== PSP2 Protein PSP2 in Saccharomyces cerevisiae [P50109] ==

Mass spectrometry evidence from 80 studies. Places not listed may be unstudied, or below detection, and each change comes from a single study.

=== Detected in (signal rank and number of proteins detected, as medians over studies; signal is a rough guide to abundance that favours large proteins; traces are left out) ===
cultured cells — #1200 of 3300 (69 studies, middle half 830 to 1400)
colonies — #1200 of 2500 (1 study)
meiotic cells — #1400 of 2600 (1 study)

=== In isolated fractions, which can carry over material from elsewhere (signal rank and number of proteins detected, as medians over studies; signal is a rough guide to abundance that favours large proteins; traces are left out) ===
cultured cells, crude membranes — #460 of 3500 (1 study)
cultured cells, insoluble fraction — #800 of 3300 (1 study)
cultured cells, chromatin — #920 of 4300 (2 studies, 700 to 1100)
cultured cells, 78,000 g pellet — #830 of 2800 (1 study)

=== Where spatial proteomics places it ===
cytosol — yeast cells

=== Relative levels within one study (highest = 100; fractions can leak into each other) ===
fractions of cultured cells: crude membranes 100, whole 91, ER membranes, Rtn1 immunoisolation 34, carbonate-washed membranes 33
fractions of cultured cells: 30 kDa filter retentate 100, 50 kDa filter retentate 56, 100 kDa filter retentate 28
fractions of cultured cells: 6,000 g pellet 100, 1,000 g pellet 92, 12,000 g pellet 90, 3,000 g pellet 86, down to cytosol 35

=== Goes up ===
Hsf1 depletion with Msn2/Msn4 deletion vs control strain, at 42 °C for 30 min, in Saccharomyces cerevisiae anchor-away strain cells: 1.8-fold (n=3)
37 °C vs 23 °C in wild type, in mitochondria isolated from Saccharomyces cerevisiae YPH499 cells: 2-fold (n=4)

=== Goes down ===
46 °C for 30 min vs 25 °C, in soluble fraction of Saccharomyces cerevisiae cultures: 4.3-fold (n=3)
42 °C for 60 min vs 25 °C, Hsf1-depleted Msn2/4-deleted cells, in Saccharomyces cerevisiae cells: 2.8-fold (n=3)
Hsf1 depletion with Msn2/Msn4 deletion vs wild type, at 42 °C for 60 min, in Saccharomyces cerevisiae cells: 2.9-fold (n=3)

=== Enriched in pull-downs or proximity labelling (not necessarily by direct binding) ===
Dhh1-TAP pull-down vs total extract, in TAP-tag purifications from Saccharomyces cerevisiae cells vs total protein extract of Saccharomyces cerevisiae cells: 27-fold (n=3)
Lsm1-TAP pull-down vs total extract, in TAP-tag purifications from Saccharomyces cerevisiae cells vs total protein extract of Saccharomyces cerevisiae cells: 13-fold (n=3)
Pab1-TAP pull-down vs total extract, in TAP-tag purifications from Saccharomyces cerevisiae cells vs total protein extract of Saccharomyces cerevisiae cells: 13-fold (n=3)
Pat1-TAP pull-down vs total extract, in TAP-tag purifications from Saccharomyces cerevisiae cells vs total protein extract of Saccharomyces cerevisiae cells: 8.6-fold (n=3)
Pex3-TurboID pull-down vs control without TurboID, both with 100 µM biotin for 3 h, in streptavidin pull-downs from Saccharomyces cerevisiae cells overexpressing Pex3 under the TEF1 promoter, grown in YPAD with biotin: quantified only in Pex3-TurboID (n=3)

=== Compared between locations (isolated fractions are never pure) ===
Elo3-isolated ER membranes vs whole cell lysate, in Saccharomyces cerevisiae cells expressing Elo3 bait grown in SCD complete medium: 2.6-fold lower (n=3)
Rtn1-isolated ER membranes vs whole cell lysate, in Saccharomyces cerevisiae cells expressing Rtn1 bait grown in SCD complete medium: 2.3-fold lower (n=3)

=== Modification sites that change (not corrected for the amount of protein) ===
S150 phosphorylation (P50109): rapamycin for 1 h vs untreated, in npr1 deletion cells, in Saccharomyces cerevisiae cells grown in synthetic dextrose complete medium: 1.8-fold higher (n=3)
S150 phosphorylation (P50109): nitrogen starvation vs exponential growth, wild type, in Saccharomyces cerevisiae wild-type cells grown in synthetic dextrose complete medium: 2.2-fold higher (n=6)
S236 phosphorylation (P50109): heat shock vs exponential growth, both untreated, in Saccharomyces cerevisiae cells grown in SD medium: 2.3-fold lower (n=3)
S238 phosphorylation (P50109): nocodazole mitotic arrest (90 min) vs early S-phase (30 min) after release from G1, in W303 Saccharomyces cerevisiae cells synchronized in G1 with alpha factor and released: 1.4-fold lower (n=3)
S238 phosphorylation (P50109): 8 days of starvation vs exponential growth, both untreated, in Saccharomyces cerevisiae cells grown in SD medium: 2.7-fold lower (n=3)
S238 phosphorylation (P50109): nitrogen starvation vs exponential growth, wild type, in Saccharomyces cerevisiae wild-type cells grown in synthetic dextrose complete medium: 1.7-fold higher (n=6)
S329 and/or T333 phosphorylation (P50109): 8 days of starvation vs exponential growth, both untreated, in Saccharomyces cerevisiae cells grown in SD medium: quantified only in day 8 untreated (n=3)
S329 and/or T333 phosphorylation (P50109): heat shock vs exponential growth, both untreated, in Saccharomyces cerevisiae cells grown in SD medium: quantified only in heat shock untreated (n=3)
S340 phosphorylation (P50109): rim15 deletion vs wild type, both treated with rapamycin for 1 h, in Saccharomyces cerevisiae cells grown in synthetic dextrose complete medium: 2.7-fold lower (n=3)
S340 phosphorylation (P50109): rapamycin for 1 h vs untreated, in npr1 deletion cells, in Saccharomyces cerevisiae cells grown in synthetic dextrose complete medium: 2.6-fold higher (n=3)
S340 phosphorylation (P50109): 8 days of starvation vs exponential growth, both untreated, in Saccharomyces cerevisiae cells grown in SD medium: 3.7-fold higher (n=3)
S340 phosphorylation (P50109): starvation vs exponential growth, in Saccharomyces cerevisiae BY4741 cells: 1.9-fold higher (n=2)
S383 phosphorylation (P50109): 8 days of starvation vs exponential growth, both untreated, in Saccharomyces cerevisiae cells grown in SD medium: quantified only in day 8 untreated (n=3)
S383 phosphorylation (P50109): heat shock vs exponential growth, both untreated, in Saccharomyces cerevisiae cells grown in SD medium: quantified only in heat shock untreated (n=3)
T333 phosphorylation (P50109): nitrogen starvation vs exponential growth, wild type, in Saccharomyces cerevisiae wild-type cells grown in synthetic dextrose complete medium: 2-fold higher (n=6)